## MRPS7 Mitochondrial ribosomal protein S7 in Macaca fascicularis

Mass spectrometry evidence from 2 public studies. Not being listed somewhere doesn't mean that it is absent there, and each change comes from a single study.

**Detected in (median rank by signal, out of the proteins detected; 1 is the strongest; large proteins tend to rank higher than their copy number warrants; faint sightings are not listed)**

- cerebral cortex [no. 3100 of 5300 (1 study)]
- spinal cord [no. 3600 of 5200 (1 study)]

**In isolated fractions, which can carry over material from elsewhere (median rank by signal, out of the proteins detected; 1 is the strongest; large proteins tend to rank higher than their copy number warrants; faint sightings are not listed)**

- cerebral cortex, synaptosomes [no. 1600 of 7900 (1 study)]